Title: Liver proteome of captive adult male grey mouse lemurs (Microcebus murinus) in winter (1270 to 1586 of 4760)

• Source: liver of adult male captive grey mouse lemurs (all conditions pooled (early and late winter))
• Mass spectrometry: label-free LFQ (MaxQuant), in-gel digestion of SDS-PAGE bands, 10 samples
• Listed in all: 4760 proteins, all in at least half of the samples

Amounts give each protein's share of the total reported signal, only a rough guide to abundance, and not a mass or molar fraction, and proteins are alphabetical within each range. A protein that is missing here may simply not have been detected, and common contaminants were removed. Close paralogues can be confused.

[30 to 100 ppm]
CAPZA2 (F-actin-capping protein subunit alpha-2); XP_012591133.1 (U6 snRNA-associated Sm-like protein LSm4 isoform X2); XP_012591150.1 (microtubule-associated protein 1S); XP_012591319.2 (gamma-glutamylcyclotransferase isoform X1); XP_012591468.1 (aromatic-L-amino-acid decarboxylase); XP_012591644.2 (non-POU domain-containing octamer-binding protein); XP_012591848.1 (60S ribosomal protein L22-like 1); XP_012591952.1 (signal recognition particle 54 kDa protein); XP_012592087.1 (pantetheinase); XP_012592125.1 (nucleoprotein TPR); XP_012592345.1 (DNA-directed RNA polymerases I, II, and III subunit RPABC3 isoform X1); XP_012592520.1 (ubiquitin carboxyl-terminal hydrolase isozyme L3 isoform X2); XP_012593174.1 (LYR motif-containing protein 4 isoform X1); XP_012593224.1 (hemoglobin subunit theta-1 isoform X2); XP_012593377.1 (transmembrane protein 11, mitochondrial isoform X2); XP_012593783.1 (tubulin-specific chaperone A); XP_012593809.2 (pro-cathepsin H); XP_012594031.1 (legumain); XP_012594298.1 (ras-related protein Rab-21); XP_012594368.1 (ras-associated and pleckstrin homology domains-containing protein 1 isoform X1); XP_012594478.1 (lysosome-associated membrane glycoprotein 2 isoform X4); XP_012594510.1 (NIF3-like protein 1); XP_012595301.1 (eukaryotic translation initiation factor 3 subunit M); XP_012595593.1 (mannose-1-phosphate guanyltransferase alpha isoform X2); XP_012596126.1 (polymerase delta-interacting protein 2); XP_012596138.1 (transmembrane protein 97); XP_012596231.1 (phosphatidylinositol transfer protein alpha isoform).
XP_012596320.2 (ras GTPase-activating protein-binding protein 1); XP_012596326.1 (glutathione peroxidase 3); XP_012596327.1 (annexin A6 isoform X1); XP_012596377.1 (protein-glutamate O-methyltransferase isoform X1); XP_012596506.1 (spliceosome RNA helicase DDX39B); XP_012596528.2 (tenascin-X isoform X2); XP_012596652.2 (isochorismatase domain-containing protein 1); XP_012596794.1 (histone H3.1-like); XP_012596975.1 (synaptobrevin homolog YKT6); XP_012597117.1 (adenylosuccinate lyase isoform X1); XP_012597159.1 (PHD finger-like domain-containing protein 5A); XP_012597211.1 (mitochondrial import receptor subunit TOM22 homolog); XP_012597847.1 (NAD(P)H dehydrogenase [quinone] 1 isoform X1); XP_012597854.1 (cadherin-1); XP_012598723.1 (cytochrome c oxidase assembly factor 3 homolog, mitochondrial); XP_012598975.1 (Na(+)/H(+) exchange regulatory cofactor NHE-RF2 isoform X1); XP_012599207.1 (mitochondrial import inner membrane translocase subunit TIM16); XP_012599225.1 (dnaJ homolog subfamily A member 3, mitochondrial isoform X3); XP_012599984.1 (BTB/POZ domain-containing protein KCTD14 isoform X1); XP_012600105.1 (gamma-butyrobetaine dioxygenase); XP_012600122.1 (COP9 signalosome complex subunit 5); XP_012600343.1 (arf-GAP with Rho-GAP domain, ANK repeat and PH domain-containing protein 1 isoform X4); XP_012600364.1 (stromal interaction molecule 1 isoform X3); XP_012600491.1 (signal peptidase complex subunit 2); XP_012600521.2 (serpin H1); XP_012600606.1 (presequence protease, mitochondrial); XP_012600791.2 (katanin p60 ATPase-containing subunit A-like 2).
XP_012600820.1 (haloacid dehalogenase-like hydrolase domain-containing protein 2 isoform X1); XP_012601542.1 (ubiquitin carboxyl-terminal hydrolase 14 isoform X3); XP_012601632.1 (AFG3-like protein 2 isoform X2); XP_012601806.1 (serine/threonine-protein kinase MRCK beta isoform X4); XP_012602081.1 (structural maintenance of chromosomes protein 1A); XP_012602185.1 (U6 snRNA-associated Sm-like protein LSm3); XP_012602503.1 (28S ribosomal protein S6, mitochondrial isoform X2); XP_012602792.1 (probable ATP-dependent RNA helicase DDX5); XP_012602896.1 (cAMP-dependent protein kinase type I-alpha regulatory subunit); XP_012602941.1 (beta-2-glycoprotein 1); XP_012603068.1 (twinfilin-1); XP_012603191.1 (bcl-2-like protein 13 isoform X1); XP_012603933.1 (phosphopantothenate--cysteine ligase isoform X1); XP_012604031.1 (retinoid-inducible serine carboxypeptidase); XP_012604398.1 (histidine--tRNA ligase, cytoplasmic isoform X1); XP_012604425.1 (eukaryotic peptide chain release factor subunit 1); XP_012604544.1 (glucosamine-6-phosphate isomerase 1); XP_012605390.1 (182 kDa tankyrase-1-binding protein isoform X1); XP_012605408.1 (plasma protease C1 inhibitor isoform X2); XP_012605425.1 (ubiquitin/ISG15-conjugating enzyme E2 L6); XP_012605608.1 (N-acetyl-D-glucosamine kinase isoform X2); XP_012605642.1 (protein FAM136A isoform X2); XP_012606384.1 (peptidase M20 domain-containing protein 2); XP_012606587.1 (eukaryotic translation initiation factor 3 subunit H); XP_012606677.1 (calpain-2 catalytic subunit); XP_012606912.1 (ribulose-phosphate 3-epimerase isoform X1); XP_012607424.1 (probable cysteine--tRNA ligase, mitochondrial isoform X4).
XP_012607702.1 (L-serine dehydratase/L-threonine deaminase); XP_012607713.1 (succinate--hydroxymethylglutarate CoA-transferase isoform X1); XP_012607860.1 (NEDD8-conjugating enzyme Ubc12); XP_012608113.1 (protein NDRG2 isoform X1); XP_012608361.1 (gasdermin-D isoform X1); XP_012608375.1 (GDP-L-fucose synthase); XP_012608610.1 (reticulon-4-interacting protein 1, mitochondrial isoform X1); XP_012609094.1 (desmoplakin isoform X1); XP_012609229.1 (phosphotriesterase-related protein isoform X1); XP_012609268.1 (39S ribosomal protein L13, mitochondrial); XP_012609332.1 (lumican); XP_012609333.1 (decorin); XP_012609509.1 (glutaminase liver isoform, mitochondrial isoform X2); XP_012609831.1 (ras-related protein R-Ras isoform X1); XP_012610149.1 (eukaryotic translation initiation factor 2 subunit 2); XP_012610561.1 (isocitrate dehydrogenase); XP_012610584.1 (mitochondrial antiviral-signaling protein isoform X1); XP_012610595.1 (NSFL1 cofactor p47 isoform X2); XP_012611078.1 (protein phosphatase 1 regulatory subunit 7); XP_012611097.1 (leucine-rich repeat flightless-interacting protein 1 isoform X19); XP_012611113.1 (thymidylate kinase); XP_012611137.2 (selenocysteine lyase isoform X1); XP_012611168.1 (COP9 signalosome complex subunit 8 isoform X1); XP_012611254.1 (eukaryotic translation initiation factor 4 gamma 2); XP_012611460.1 (importin-4); XP_012611705.1 (septin-9 isoform X3); XP_012611741.1 (lysosomal alpha-glucosidase).
XP_012611975.1 (cob(I)yrinic acid a,c-diamide adenosyltransferase, mitochondrial); XP_012612548.1 (serum paraoxonase/arylesterase 2); XP_012612661.1 (B-cell receptor-associated protein 31); XP_012613017.1 (39S ribosomal protein L21, mitochondrial); XP_012613144.2 (CD81 antigen); XP_012613176.1 (39S ribosomal protein L11, mitochondrial); XP_012613488.1 (glia maturation factor beta isoform X2); XP_012613628.1 (rab GDP dissociation inhibitor alpha); XP_012613648.1 (ubiquitin-like protein 4A); XP_012613692.2 (signal recognition particle subunit SRP72); XP_012613811.1 (phylloquinone omega-hydroxylase CYP4F2-like isoform X2); XP_012614122.1 (ras-related protein Rab-8B); XP_012614138.1 (MIP18 family protein FAM96A); XP_012614227.1 (prolargin); XP_012614450.2 (metallo-beta-lactamase domain-containing protein 1); XP_012614508.1 (cytochrome P450 3A4); XP_012614512.1 (cytochrome P450 3A5-like); XP_012614587.1 (serrate RNA effector molecule homolog isoform X2); XP_012614627.1 (transferrin receptor protein 2 isoform X1); XP_012615262.1 (osteoclast-stimulating factor 1); XP_012615292.1 (39S ribosomal protein L16, mitochondrial); XP_012616187.1 (heterogeneous nuclear ribonucleoprotein U-like protein 1 isoform X1); XP_012616289.1 (C4b-binding protein alpha chain); XP_012616819.1 (apolipoprotein C-IV); XP_012617459.1 (LIM domain and actin-binding protein 1 isoform X2); XP_012617928.1 (annexin A11); XP_012617947.1 (mannose-binding protein A-like).
XP_012618138.1 (heterogeneous nuclear ribonucleoprotein H3 isoform X2); XP_012618349.2 (ATPase family AAA domain-containing protein 1 isoform X2); XP_012618711.1 (eukaryotic translation initiation factor 4B isoform X2); XP_012618712.1 (signal peptidase complex catalytic subunit SEC11A isoform X1); XP_012618744.1 (guanosine-3,5-bis(diphosphate) 3-pyrophosphohydrolase MESH1 isoform X2); XP_012619166.1 (cysteine dioxygenase type 1); XP_012619207.1 (signal recognition particle 19 kDa protein); XP_012619547.1 (beta-glucuronidase isoform X1); XP_012620074.1 (myotubularin-related protein 10); XP_012620164.1 (redox-regulatory protein FAM213A isoform X1); XP_012620201.1 (ras-related protein Rap-2c); XP_012620679.1 (trafficking protein particle complex subunit 3 isoform X1); XP_012620981.1 (chromosome alignment-maintaining phosphoprotein 1); XP_012621188.1 (2,3-cyclic-nucleotide 3-phosphodiesterase isoform X1); XP_012621383.1 (septin-4 isoform X7); XP_012621743.1 (N-alpha-acetyltransferase 15, NatA auxiliary subunit isoform X1); XP_012621845.1 (signal recognition particle 14 kDa protein); XP_012622154.1 (beta-2-microglobulin); XP_012622176.1 (sulfide:quinone oxidoreductase, mitochondrial); XP_012622330.1 (dnaJ homolog subfamily C member 13 isoform X2); XP_012622347.1 (U8 snoRNA-decapping enzyme); XP_012622377.1 (collagen alpha-5(VI) chain); XP_012622973.1 (cathepsin S); XP_012623308.1 (metaxin-1); XP_012623380.1 (phosphomevalonate kinase isoform X2); XP_012623598.1 (cullin-1); XP_012623680.2 (RNA-binding motif protein, X chromosome).
XP_012623906.1 (leukocyte elastase inhibitor isoform X1); XP_012624025.1 (prefoldin subunit 2); XP_012624173.1 (heterochromatin protein 1-binding protein 3 isoform X1); XP_012624195.1 (OCIA domain-containing protein 1 isoform X1); XP_012624581.1 (SH3 domain-binding glutamic acid-rich-like protein 2); XP_012624587.1 (39S ribosomal protein L43, mitochondrial); XP_012624605.1 (phosphoacetylglucosamine mutase); XP_012624844.1 (lamin-B2 isoform X2); XP_012624845.1 (mitochondrial import inner membrane translocase subunit Tim13); XP_012624890.1 (NADH dehydrogenase [ubiquinone] 1 alpha subcomplex assembly factor 4); XP_012624963.1 (mitochondrial glutamate carrier 1); XP_012625416.1 (clathrin light chain A isoform X4); XP_012625777.1 (cytosolic purine 5-nucleotidase isoform X2); XP_012625886.1 (cathepsin Z); XP_012626072.1 (carbonyl reductase family member 4 isoform X1); XP_012626177.1 (signal peptidase complex subunit 3); XP_012626683.1 (NADH dehydrogenase [ubiquinone] 1 alpha subcomplex assembly factor 3 isoform X2); XP_012627239.1 (ribosome-recycling factor, mitochondrial isoform X1); XP_012627330.1 (actin-related protein 2/3 complex subunit 5-like protein); XP_012627781.1 (signal recognition particle receptor subunit alpha isoform X1); XP_012627853.1 (60 kDa SS-A/Ro ribonucleoprotein); XP_012628001.1 (Golgi apparatus protein 1); XP_012628145.1 (stabilin-2); XP_012628464.1 (tumor protein D54 isoform X4); XP_012628671.1 (28S ribosomal protein S10, mitochondrial isoform X2); XP_012629067.1 (tetratricopeptide repeat protein 36); XP_012629142.1 (apolipoprotein A-IV).
XP_012629145.1 (apolipoprotein C-III); XP_012629230.1 (endoplasmic reticulum aminopeptidase 1 isoform X2); XP_012629346.1 (glutaredoxin-1); XP_012629718.1 (all-trans-retinol 13,14-reductase); XP_012630087.1 (transcription elongation factor SPT5 isoform X2); XP_012630743.1 (myosin-10); XP_012631634.1 (nardilysin isoform X2); XP_012631683.1 (transcription factor BTF3 homolog 4 isoform X1); XP_012631715.1 (mannose-P-dolichol utilization defect 1 protein); XP_012631724.2 (enoyl-CoA hydratase domain-containing protein 2, mitochondrial isoform X2); XP_012631741.1 (protein mago nashi homolog); XP_012632005.1 (ran-specific GTPase-activating protein isoform X2); XP_012632007.1 (transport and Golgi organization protein 2 homolog isoform X2); XP_012632487.1 (prolow-density lipoprotein receptor-related protein 1 isoform X2); XP_012632550.1 (dynactin subunit 2 isoform X4); XP_012633017.1 (septin-7 isoform X2); XP_012633304.1 (atlastin-3 isoform X1); XP_012633457.1 (EH domain-containing protein 1); XP_012633497.1 (ubiquitin-like protein fubi and ribosomal protein S30); XP_012633619.1 (barrier-to-autointegration factor); XP_012633855.1 (cold shock domain-containing protein E1 isoform X2); XP_012634134.2 (histone deacetylase complex subunit SAP18); XP_012634253.1 (growth factor receptor-bound protein 2); XP_012634313.1 (signal recognition particle subunit SRP68); XP_012634949.1 (platelet glycoprotein 4); XP_012635174.1 (protein TFG isoform X2); XP_012635204.1 (dehydrogenase/reductase SDR family member 11).
XP_012635282.1 (probable gluconokinase isoform X1); XP_012635493.1 (collagen alpha-1(XVIII) chain isoform X3); XP_012635597.1 (sorting nexin-5); XP_012635936.1 (poly); XP_012636210.1 (adenosine deaminase isoform X3); XP_012636420.1 (uncharacterized protein LOC105880150 isoform X1); XP_012636577.1 (retinol dehydrogenase 11 isoform X2); XP_012636617.1 (enhancer of rudimentary homolog); XP_012636749.1 (EMILIN-3 isoform X2); XP_012636871.2 (glutaredoxin-3 isoform X1); XP_012637361.1 (lupus La protein); XP_012637502.1 (mitochondrial-processing peptidase subunit alpha isoform X1); XP_012637769.1 (sarcoplasmic/endoplasmic reticulum calcium ATPase 2); XP_012638306.1 (eukaryotic translation initiation factor 2A); XP_012638498.1 (cingulin-like protein 1 isoform X1); XP_012638709.1 (low molecular weight phosphotyrosine protein phosphatase isoform X1); XP_012638734.1 (ras-related protein Rab-5A); XP_012639221.1 (U6 snRNA-associated Sm-like protein LSm6); XP_012639249.1 (ATP-binding cassette sub-family E member 1); XP_012639352.1 (sodium/potassium-transporting ATPase subunit beta-1); XP_012639398.1 (eukaryotic translation initiation factor 3 subunit F); XP_012639696.1 (oxidation resistance protein 1 isoform X3); XP_012639800.1 (peptidyl-prolyl cis-trans isomerase NIMA-interacting 4); XP_012639801.1 (40S ribosomal protein S4, X isoform); XP_012639855.1 (39S ribosomal protein L41, mitochondrial); XP_012639934.1 (tubulin beta-4B chain); XP_012640264.1 (ras-related protein Rab-9A).
XP_012640545.2 (V-type proton ATPase subunit B, brain isoform); XP_012640671.1 (acyl-CoA dehydrogenase family member 9, mitochondrial); XP_012640685.2 (ubiquitin carboxyl-terminal hydrolase 7 isoform X2); XP_012641156.1 (ubiquitin carboxyl-terminal hydrolase 47 isoform X3); XP_012641665.1 (GTP-binding protein Rheb isoform X1); XP_012641965.1 (39S ribosomal protein L17, mitochondrial); XP_012641972.1 (integrin-linked protein kinase isoform X2); XP_012642481.1 (eukaryotic translation initiation factor 5B); XP_012642547.1 (heme oxygenase 1); XP_012642554.1 (eukaryotic translation initiation factor 3 subunit D); XP_012642836.1 (heterogeneous nuclear ribonucleoprotein A/B isoform X2); XP_012643156.1 (ER membrane protein complex subunit 1 isoform X4); XP_012643575.1 (putative peptidyl-tRNA hydrolase PTRHD1); XP_012643662.1 (EMILIN-1 isoform X2); XP_012644081.1 (mannosyl-oligosaccharide glucosidase); XP_012644910.1 (nuclear protein localization protein 4 homolog); XP_012644999.1 (rho GTPase-activating protein 1); XP_012645258.1 (C-Jun-amino-terminal kinase-interacting protein 4 isoform X5); XP_012645547.1 (MICOS complex subunit MIC27 isoform X2); XP_012645600.1 (ketimine reductase mu-crystallin); XP_012645891.1 (phenylalanine--tRNA ligase alpha subunit); XP_012645943.1 (lysosomal alpha-mannosidase isoform X2); XP_012646047.1 (transmembrane protein 205); XP_012646075.1 (dynamin-2 isoform X4); XP_012646133.1 (eukaryotic translation initiation factor 3 subunit G); XP_012646140.1 (peptidyl-prolyl cis-trans isomerase NIMA-interacting 1); XP_012646242.1 (ELAV-like protein 1 isoform X1).
XP_012646401.1 (transmembrane emp24 domain-containing protein 5); XP_012646439.1 (calponin-3 isoform X1); XP_012646662.1 (ubiquitin-associated protein 2-like isoform X7); XP_012646696.1 (interleukin enhancer-binding factor 2); XP_012646860.1 (spermidine synthase isoform X2); XP_012647041.2 (UDP-glucuronosyltransferase 1-8-like); XP_020136104.1 (regulator of chromosome condensation isoform X3); XP_020136315.1 (gamma-tubulin complex component 2); XP_020136799.1 (rho guanine nucleotide exchange factor 10-like protein isoform X1); XP_020136831.1 (aspartoacylase); XP_020136847.1 (centromere protein V isoform X1); XP_020136929.1 (ATPase family AAA domain-containing protein 3); XP_020137057.1 (ras-related C3 botulinum toxin substrate 1 isoform X2); XP_020137496.1 (eukaryotic translation initiation factor 6); XP_020137659.1 (ATP synthase subunit epsilon, mitochondrial); XP_020138095.1 (far upstream element-binding protein 1 isoform X14); XP_020138429.1 (acid ceramidase); XP_020138535.1 (scavenger receptor class B member 1 isoform X3); XP_020139191.1 (myosin-14); XP_020139592.1 (methylthioribose-1-phosphate isomerase); XP_020139625.1; XP_020139793.1 (acyl-CoA-binding domain-containing protein 5); XP_020139831.1 (ubiquitin-like modifier-activating enzyme 6); XP_020140054.1 (tropomyosin alpha-4 chain isoform X2); XP_020140231.1 (transmembrane protein 33 isoform X2); XP_020140496.1 (malignant T-cell-amplified sequence 1 isoform X2); XP_020140646.1 (MICOS complex subunit MIC26).
XP_020140806.1 (N-acetylserotonin O-methyltransferase-like protein); XP_020140871.1 (DNA-directed RNA polymerase II subunit RPB2); XP_020141253.1 (cysteine-rich protein 2); XP_020141821.1 (threonine synthase-like 2 isoform X2); XP_020142523.1 (chloride intracellular channel protein 1); XP_020142965.1 (39S ribosomal protein L49, mitochondrial); XP_020143297.1 (tubulin--tyrosine ligase-like protein 12); XP_020143405.1 (sorting and assembly machinery component 50 homolog); XP_020143683.1 (D-2-hydroxyglutarate dehydrogenase, mitochondrial); XP_020143702.1 (UDP-glucuronosyltransferase 1-8-like); XP_020143947.1 (heterogeneous nuclear ribonucleoprotein A3 isoform X2); XP_020144085.1 (dipeptidyl peptidase 4 isoform X2); XP_020144215.1 (protein MEMO1 isoform X2); XP_020144220.1 (ribokinase); XP_020144288.1 (regulator of microtubule dynamics protein 1); XP_020144574.1 (eukaryotic translation initiation factor 3 subunit E isoform X1); XP_020144679.1 (LDLR chaperone MESD); XP_020145850.1 (citrate lyase subunit beta-like protein, mitochondrial); XP_020146128.1 (dnaJ homolog subfamily C member 3); XP_020146136.1 (thyroid hormone receptor-associated protein 3).